**Calcium-binding protein 39 (Cab39) in Mus musculus [Q06138] (entries 1 to 200 of 400)**

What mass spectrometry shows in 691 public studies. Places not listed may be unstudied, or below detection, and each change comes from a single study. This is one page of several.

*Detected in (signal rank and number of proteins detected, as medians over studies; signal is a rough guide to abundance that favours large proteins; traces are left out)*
* peripheral nerve  #190 of 2900 (1 study)
* midbrain  #280 of 5100 (1 study)
* N9 microglia  #490 of 6300 (1 study)
* Th2 cells  #580 of 7200 (2 studies, 500 to 670)
* gastric epithelial cells  #540 of 4400 (1 study)
* forebrain  #740 of 7600 (1 study)
* hippocampal neurons  #740 of 7300 (2 studies, 610 to 880)
* rectus femoris muscle  #460 of 2700 (1 study)
* blood myeloid cells  #710 of 6000 (1 study)
* lymph node T cells  #770 of 7000 (1 study)
* glomeruli  #960 of 9700 (1 study)
* cecal contents (microbial community with Mus musculus)  #420 of 1800 (1 study)
* lens fiber cells  #470 of 2300 (1 study)
* activated splenocytes  #720 of 5000 (1 study)
* spinal cord stem cell cultures  #730 of 4900 (1 study)
* muscle  #620 of 3500 (2 studies, 460 to 780)
* preosteoclasts  #780 of 5600 (1 study)
* Hoxb8 progenitor cells  #730 of 4800 (1 study)
* primary neurons  #1000 of 9200 (1 study)
* thalamus  #760 of 5200 (2 studies, 540 to 970)
* Hoxb8-derived neutrophils  #660 of 3900 (1 study)
* spinal cord  #610 of 3300 (5 studies, 540 to 1200)
* T-cell blasts  #690 of 4100 (1 study)
* cortico-hippocampal neurons  #700 of 3800 (1 study)
* prefrontal cortex  #860 of 5600 (4 studies, 750 to 1300)
* germinal vesicle oocytes  #710 of 3800 (2 studies, 450 to 970)
* spermatocytes  #980 of 7000 (1 study)
* neural stem cells  #760 of 4000 (3 studies, 620 to 2100)
* neocortex  #860 of 5100 (1 study)
* round spermatids  #940 of 6100 (2 studies, 700 to 1200)
* cultured microglia  #1000 of 7000 (1 study)
* tear fluid  #440 of 1300 (2 studies, 350 to 530)
* skeletal muscle  #700 of 3300 (15 studies, middle half 570 to 990)
* muscle-tendon junction  #710 of 3400 (1 study)
* thymus  #1100 of 7800 (3 studies, 740 to 1400)
* embryo head  #1100 of 7400 (1 study)
* cortical astrocytes  #990 of 6500 (1 study)
* AML12 cells  #770 of 3900 (2 studies, 690 to 850)
* cortical cultures  #820 of 4200 (1 study)
* Ba/F3 cells  #880 of 4900 (3 studies, 670 to 1300)
* ventral tegmental area  #720 of 3200 (1 study)
* brainstem  #890 of 5000 (2 studies, 820 to 960)
* hippocampal CA pyramidal cell layer  #780 of 3800 (1 study)
* pancreatic cancer cells  #1100 of 7100 (1 study)
* soleus muscle  #770 of 3500 (6 studies, 490 to 1100)
* tail tendon  #640 of 2300 (1 study)
* extensor digitorum longus muscle  #780 of 3400 (2 studies, 660 to 890)
* large intestine  #1100 of 7300 (1 study)
* spinal cord macrophages  #1200 of 8400 (1 study)
* submandibular gland  #840 of 3900 (1 study)
* tenocytes  #1100 of 6200 (1 study)
* lens  #750 of 3100 (2 studies, 700 to 810)
* cortical cultures (Mus musculus with Human alphaherpesvirus 1)  #880 of 4100 (1 study)
* dorsal root ganglion  #1200 of 7900 (3 studies, 680 to 1600)
* diaphragm  #1100 of 6100 (1 study)
* blood progenitor cells  #1300 of 8300 (1 study)
* AML cells  #1000 of 5600 (1 study)
* bone marrow neutrophils  #890 of 4000 (3 studies, 530 to 1900)
* brain  #980 of 5000 (43 studies, middle half 840 to 1200)
* inhibitory forebrain neurons  #860 of 3800 (1 study)
* mini-oocytes  #1100 of 6000 (1 study)
* cultured hippocampal neurons  #940 of 4400 (1 study)
* CD8+ T cells  #1200 of 6500 (13 studies, middle half 1000 to 1600)
* B16 cells  #1100 of 5600 (1 study)
* visceral adipose tissue  #1400 of 8700 (1 study)
* nucleus accumbens  #850 of 3400 (2 studies, 790 to 910)
* somites  #1300 of 7500 (1 study)
* CD4+ T cells  #1100 of 6100 (9 studies, middle half 920 to 1400)
* quadriceps muscle  #810 of 3100 (3 studies, 460 to 1400)
* spleen  #1200 of 6300 (12 studies, middle half 1000 to 1600)
* pancreatic cancer organoids  #1000 of 5100 (1 study)
* ML-1 cells  #1200 of 7000 (1 study)
* anterior presomitic mesoderm  #1300 of 7500 (1 study)
* Th17 cells  #1000 of 4600 (2 studies, 500 to 1500)
* natural killer cells  #1000 of 4600 (2 studies, 950 to 1100)
* BV-2 cells  #1200 of 6000 (5 studies, 1000 to 2500)
* T cells  #1200 of 6100 (3 studies, 930 to 1200)
* dentate gyrus granule cell layer  #930 of 3700 (1 study)
* triceps brachii muscle  #680 of 2000 (1 study)
* RAW264.7 cells  #1100 of 5300 (3 studies, 1100 to 2700)
* alveolar type 2 cells  #940 of 3700 (1 study)
* liver sinusoidal endothelial cells  #1200 of 6500 (1 study)
* testis  #1200 of 5500 (8 studies, middle half 1100 to 1200)
* leukemia stem cells  #1200 of 6100 (2 studies, 920 to 1500)
* distal colon  #1200 of 6000 (1 study)
* NSC-34 cells  #1200 of 6300 (1 study)
* cytotoxic T cells  #1300 of 6600 (5 studies, 820 to 1600)
* lung tumor  #1100 of 5000 (2 studies)
* B cells  #1200 of 6000 (3 studies, 1000 to 1500)
* cerebral cortex  #1100 of 4500 (15 studies, middle half 890 to 1500)
* bone marrow-derived macrophages  #1100 of 5100 (11 studies, middle half 840 to 1200)
* pancreas  #1400 of 7400 (2 studies, 1000 to 1700)
* subcutaneous adipose tissue  #1500 of 8700 (1 study)
* striatum  #1200 of 5700 (7 studies, 300 to 1900)
* hippocampus  #1000 of 4200 (44 studies, middle half 800 to 1400)
* hippocampal graft (Homo sapiens with Mus musculus)  #1400 of 7600 (1 study)
* posterior presomitic mesoderm  #1400 of 7400 (1 study)
* pericytes  #1200 of 5000 (1 study)
* C2C12 cells  #1300 of 6100 (2 studies, 1200 to 1300)
* Hoxb8-derived macrophages  #1200 of 5100 (2 studies, 1100 to 1200)
* thoracic aorta  #1500 of 7900 (1 study)
* gastrocnemius muscle  #960 of 3400 (5 studies, 310 to 1300)
* activated B cells  #1500 of 7800 (2 studies, 1300 to 1600)
* oocytes and preimplantation embryos  #850 of 2600 (1 study)
* neural retina  #1300 of 6200 (2 studies, 1300 to 1400)
* LLC cells  #1200 of 5500 (1 study)
* bone marrow  #1100 of 4400 (4 studies, 750 to 1500)
* ileum  #1300 of 6100 (1 study)
* proximal colon  #1300 of 5900 (1 study)
* hypothalamus  #1100 of 3900 (9 studies, middle half 780 to 1200)
* colon  #990 of 3400 (11 studies, middle half 820 to 1400)
* retina  #1200 of 4800 (7 studies, 660 to 1800)
* corpus callosum  #1200 of 5100 (2 studies)
* tibialis anterior muscle  #760 of 2000 (3 studies, 670 to 800)
* left atrium  #1200 of 5300 (2 studies, 820 to 1700)
* iKras PDAC cells  #1200 of 5100 (1 study)
* immortalized macrophages  #1200 of 4900 (1 study)
* small cell lung cancer cells  #1300 of 5700 (1 study)
* epididymal white adipose tissue  #1300 of 5500 (4 studies, 840 to 2800)
* Hepa 1-6 cells  #1400 of 6100 (2 studies, 1200 to 1600)
* skin  #1200 of 5100 (2 studies, 1200 to 1300)
* mesangial cells  #1000 of 3500 (1 study)
* right atrium  #1300 of 5500 (2 studies, 900 to 1700)
* stomach  #1500 of 7700 (3 studies, 860 to 1600)
* peritoneal macrophages  #1500 of 6800 (1 study)
* NIH-3T3 cells  #1400 of 5800 (4 studies, 1300 to 1500)
* MutuDC cells  #1400 of 6400 (1 study)
* microglia  #1300 of 5600 (10 studies, middle half 1300 to 1700)
* lung  #1300 of 5400 (20 studies, middle half 890 to 1700)
* kidney glomerulus  #1700 of 8800 (1 study)
* cortex  #1200 of 4200 (3 studies, 450 to 1300)
* sciatic nerve  #1200 of 4500 (5 studies, 230 to 2000)
* cerebellum  #1400 of 5700 (8 studies, middle half 1100 to 1600)
* glomerulus  #1200 of 4000 (3 studies, 910 to 1500)
* RAW264.7 cells (Mus musculus with Streptococcus suis)  #970 of 2800 (1 study)
* mammary tumor cells  #960 of 2800 (2 studies, 870 to 1100)
* gastruloids  #1300 of 5000 (1 study)
* spleen B cells  #1400 of 5900 (2 studies, 1400 to 1500)
* Neuro-2a cells  #1200 of 4400 (2 studies, 1100 to 1300)
* macrophages  #1400 of 5500 (2 studies, 760 to 2000)
* frontal cortex  #1200 of 4000 (2 studies, 800 to 1500)
* lung fibroblasts  #1600 of 7100 (1 study)
* aorta  #1200 of 4000 (4 studies, 910 to 1500)
* lung neutrophils  #1200 of 4000 (2 studies, 810 to 1600)
* heart left ventricle  #1200 of 4200 (5 studies, 1100 to 2000)
* kidney tubules  #1500 of 6100 (2 studies)
* blastocyst  #1100 of 3100 (4 studies, 820 to 1400)
* trachea  #680 of 1300 (1 study)
* gonadal adipose tissue  #1500 of 6400 (1 study)
* peritoneal mast cells  #1300 of 4700 (1 study)
* IMG microglial cells  #1700 of 7700 (2 studies)
* adipose tissue  #1600 of 6500 (1 study)
* sublingual gland  #1200 of 3900 (1 study)
* NCU10K cells  #1200 of 3600 (1 study)
* intestine  #1700 of 7600 (3 studies, 1600 to 2300)
* small intestine  #1500 of 6000 (2 studies, 1400 to 1700)
* middle cerebral artery  #650 of 1100 (1 study)
* brown adipose tissue  #1300 of 4500 (10 studies, middle half 1100 to 1500)
* naive CD4+ T cells  #1100 of 3100 (3 studies, 820 to 2300)
* embryonic cerebral cortex  #1600 of 6200 (2 studies, 1200 to 1900)
* spleen T cells  #1200 of 3300 (1 study)
* kidney  #1500 of 5200 (24 studies, middle half 1300 to 1500)
* forearm bone  #1600 of 6400 (1 study)
* bone marrow monocytes  #1300 of 4100 (1 study)
* hematopoietic progenitor cells  #1700 of 6600 (1 study)
* podocytes  #1500 of 5500 (2 studies, 890 to 2100)
* activated T cells  #980 of 2300 (1 study)
* cardiomyocytes  #1300 of 3900 (2 studies, 800 to 1800)
* cortical neurons  #1500 of 5200 (8 studies, middle half 1100 to 1700)
* bEnd.3 cells  #1500 of 5300 (2 studies, 950 to 2100)
* small mesenteric artery  #680 of 1100 (1 study)
* mixed forebrain culture  #1200 of 3300 (1 study)
* cecum  #1400 of 4200 (1 study)
* colon epithelial cells  #1400 of 4700 (5 studies, 1200 to 1900)
* reprogrammed hepatocytes  #1300 of 3800 (1 study)
* immortalized bone marrow-derived macrophages  #1500 of 5100 (3 studies, 990 to 3000)
* paw skin  #1800 of 6900 (2 studies, 1700 to 1800)
* neuroblastoma tumor  #1900 of 8200 (2 studies, 1200 to 2600)
* B16-F10 cells  #1800 of 7400 (1 study)
* superior mesenteric artery  #1100 of 2400 (1 study)
* morula  #1100 of 2400 (4 studies, 730 to 1300)
* medial prefrontal cortex  #1100 of 2400 (1 study)
* alveolar macrophages  #1400 of 4000 (1 study)
* glomerular endothelial cells  #1400 of 4000 (1 study)
* jejunum  #1500 of 4500 (4 studies, 800 to 2200)
* head  #1700 of 5800 (1 study)
* pancreatic epithelial cells  #1600 of 5400 (1 study)
* brain endothelial cells  #1400 of 4300 (5 studies, 870 to 2300)
* pelvis  #1700 of 6100 (1 study)
* peritoneal exudate cells  #1500 of 4700 (1 study)
* oocytes  #1300 of 3600 (4 studies, 770 to 2300)
* full-grown oocytes  #1400 of 3800 (2 studies, 1300 to 1400)
* 8-cell embryo  #1100 of 2400 (3 studies, 910 to 1400)
* calvaria  #1500 of 4600 (1 study)
* colon (Mus musculus with Citrobacter rodentium)  #1500 of 4700 (1 study)
* femur  #1800 of 6200 (1 study)
* ovary  #1900 of 6900 (2 studies, 1700 to 2100)
* intestinal organoids  #1500 of 4600 (3 studies, 1000 to 1700)
* LM3 cells  #1700 of 5800 (1 study)
* forebrain excitatory neurons  #1500 of 4700 (1 study)